# Bos taurus V-type proton ATPase catalytic subunit A (ATP6V1A)

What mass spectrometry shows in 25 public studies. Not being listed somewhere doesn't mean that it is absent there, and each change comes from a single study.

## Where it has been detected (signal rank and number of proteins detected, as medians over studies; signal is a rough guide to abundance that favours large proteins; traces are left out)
cerebral cortex [no. 51 of 1200 (1 study)]
arcuate nucleus [no. 110 of 4300 (1 study)]
anterior pituitary [no. 240 of 3800 (1 study)]
rumen epithelium [no. 260 of 3000 (1 study)]
kidney [no. 340 of 5200 (1 study)]
MDBK cells [no. 320 of 3100 (1 study)]
oocytes [no. 170 of 840 (1 study)]
MDBK cells (Bos taurus with Caprine alphaherpesvirus 1) [no. 360 of 3100 (1 study)]
blastocyst [no. 330 of 2200 (2 studies, 270 to 400)]
granulosa cells [no. 500 of 4100 (1 study)]
submandibular gland [no. 470 of 3100 (1 study)]
myoblasts [no. 640 of 4800 (1 study)]
corpus luteum [no. 440 of 1700 (1 study)]
milk somatic cells [no. 500 of 1500 (1 study)]
endometrial epithelial cells [no. 610 of 1700 (1 study)]
embryo [no. 630 of 1700 (1 study)]
vitreous humor [no. 520 of 1200 (1 study)]
sperm [no. 670 of 1700 (3 studies, 510 to 690)]
testis [no. 1200 of 4400 (1 study)]
cumulus cells [no. 840 of 2100 (1 study)]
8-12 cell embryo [no. 920 of 1600 (1 study)]
4-6 cell embryo [no. 960 of 1600 (1 study)]

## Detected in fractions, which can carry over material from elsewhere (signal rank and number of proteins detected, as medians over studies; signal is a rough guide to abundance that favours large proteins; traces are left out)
rod outer segments, membranes [no. 120 of 2900 (1 study)]
seminal plasma, extracellular vesicles [no. 220 of 1800 (1 study)]
vitreous humor, extracellular vesicles [no. 190 of 970 (1 study)]
lens cortex, insoluble fraction [no. 340 of 1200 (1 study)]

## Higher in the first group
pregnancy month >7 vs month 1-2 [corpus luteum of German Fleckvieh dairy cows]: 1.6x (n=8)
blastocyst vs 8-12 cell stage [pools of 4 in vivo-developed embryos from Holstein donor cows]: 3.6x (n=4)
heat inactivation after EV depletion vs no heat inactivation [small extracellular vesicles isolated by ultracentrifugation from foetal bovine serum]: 1.4x (n=3)
heat inactivation after EV depletion vs heat inactivation before EV depletion [small extracellular vesicles isolated by ultracentrifugation from foetal bovine serum]: 1.9x (n=3)